Metabolites in extensor digitorum longus muscle of male mice on a control diet (HILIC positive mode)

The extensor digitorum longus (EDL) is a hindlimb muscle made mostly of fast-twitch, glycolytic fibres. It was taken from 14-week-old male control mice fed a standard purified diet. The mice were tamoxifen-treated littermates without the Cre driver from a study of endothelial CD36 deletion. Small polar metabolites were measured by HILIC LC-MS in positive ion mode.

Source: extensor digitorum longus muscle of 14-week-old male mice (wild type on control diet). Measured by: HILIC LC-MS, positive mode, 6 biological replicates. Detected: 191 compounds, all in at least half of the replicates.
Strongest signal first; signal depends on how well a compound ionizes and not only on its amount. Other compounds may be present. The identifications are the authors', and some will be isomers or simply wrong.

* Creatine
* Taurine
* Anserine
* Carnitine
* Phosphocreatine
* Acetylcarnitine
* Carnosine
* ATP
* Glutamine
* Hexose phosphate
* Glycerol 3-phosphate
* NAD+
* Glutamic acid
* Glycerophosphocholine
* Nicotinamide
* Arginine
* CAR 4:0
* Adenosine
* AMP
* SM 18:1;O2/16:0
* IMP
* SM 18:1;O2/18:0
* Phosphorylcholine
* Acetylcholine
* 4-Trimethylammoniobutanoic acid
* Lysine
* Phenylalanine
* Leucine
* CAR 12:0
* Citrulline
* CAR 16:0
* CAR 3:0
* CAR 18:1
* CAR 10:0
* Taurocyamine
* CAR 6:0
* Isoleucine
* CAR 16:1
* CAR 14:0
* CAR 8:0
* CAR 18:2
* CAR 14:1
* Pantothenic acid
* N6,N6,N6-Trimethyllysine
* 3-Methylglutaconic acid
* 5'-Methylthioadenosine
* ADP
* Glucosamine 6-phosphate
* 2-Phosphoglyceric acid
* Aspartic acid
* Phosphoethanolamine
* Methionine
* Tauroursodeoxycholic acid
* Trigonelline
* Tyrosine
* Hypoxanthine
* Threonic acid
* ADP-ribose
* Histidine
* Methylhistidine
* Glutathione
* Tryptophan
* Oleoyl ethanolamide
* Fructose 1,6-bisphosphate
* CAR 18:0
* UDP-N-acetylglucosamine
* CAR 10:1
* N-Acetylaspartylglutamic acid
* UDP-glucose
* Glyceraldehyde 3-phosphate or Dihydroxyacetone phosphate
* Glutathione disulfide
* CAR 14:2
* S-Adenosylmethionine
* Pipecolic acid
* CAR 5:0
* Glucosamine
* Sphingosine 20:1
* CAR 16:2
* Sphingosine
* Fucitol
* CMP-N-acetylneuraminic acid
* Asparagine
* Inosine
* Fucose 1-phosphate
* Adenine
* FAD
* Acetyl-CoA
* UTP
* NADH
* Aconitic acid
* CDP-ethanolamine
* SM 18:1;O2/22:0
* CTP
* Aminoadipic acid
* NADP+
* Cysteine-glutathione disulfide
* SM 18:1;O2/17:0
* 2-Hydroxyadipic acid or 3-Hydroxy-3-methylglutaric acid
* Thiamine pyrophosphate
* UMP
* CAR 5:1
* Ornithine
* GMP
* N6-Acetyllysine or N-Acetyllysine
* CAR 8:1
* Acetylphosphate
* GTP
* Phosphoenolpyruvic acid
* N-Palmitoyl taurine
* Urocanic acid
* 11alpha-Hydroxyprogesterone
* Cytidine
* Thymine
* N-Oleoyl taurine
* Homocitrulline
* Ophthalmic acid
* Methylimidazoleacetic acid
* CMP
* Cystine
* GDP-mannose
* 3-Phosphoglyceric acid
* Deoxycytidine
* cAMP
* Thymidine
* Lumichrome
* Allantoin
* Methionine sulfoxide
* Argininosuccinic acid
* CAR 10:2
* Sphingosine 1-phosphate
* Pyridoxamine 5'-phosphate
* Ribose 5-phosphate
* Guanosine
* CAR 10:3
* N-Acetylaspartic acid
* N-Glycolylneuraminic acid
* 1,3-Dimethyluracil
* UDP
* Mannitol 1-phosphate
* Homoarginine
* N-Acetylornithine
* Succinyl-CoA
* CAR 15:0
* S-Adenosylhomocysteine
* NMN
* Methylglutaric acid or Adipic acid
* ADP-glucose
* N-Acetylneuraminic acid
* N-alpha-Acetylarginine
* 3-Amino-5-hydroxybenzoic acid or 3-Hydroxyanthranilic acid or 3-Amino-4-hydroxybenzoic acid
* Guanidinosuccinic acid  found in 5 of 6
* Nicotinic acid adenine dinucleotide phosphate  found in 4 of 6
* Mevalonic acid
* 6-Phosphogluconic acid
* CAR 20:0
* Citraconic acid
* IDP
* N-Acetyltaurine
* Trehalose 6-phosphate
* Pyridoxal
* 2-Phenylpropionic acid
* Deoxyuridine
* N-Acetylphenylalanine
* CDP
* 5-Methylcytosine
* Indole-3-propionic acid
* CAR 3:1
* Deoxyribose 5-phosphate
* FMN
* Nicotinamide riboside
* LSM 18:0;O2  found in 4 of 6
* Leucyl-Glycine
* Uridine
* Hippuric acid
* Gluconolactone
* Biotin
* Tryptophanamide
* Guanine
* Riboflavin
* Saccharopine
* GDP
* Citric acid
* Cystathionine
* Pyridoxal 5'-phosphate
* Thiamine
* Glutarylcarnitine
* N-Acetyltryptophan
* Allantoic acid
* 2-Phenylglycine  found in 4 of 6
* 1-Methyladenosine
* 3-Hydroxy-3-methylglutaryl-CoA  found in 3 of 6

Creatine, taurine, anserine, carnitine and phosphocreatine lead the list, as expected for skeletal muscle. The histidine dipeptides anserine and carnosine are prominent, which is typical of fast glycolytic fibres. Acylcarnitines from short to long chains are detected, reflecting fatty acid transport into mitochondria.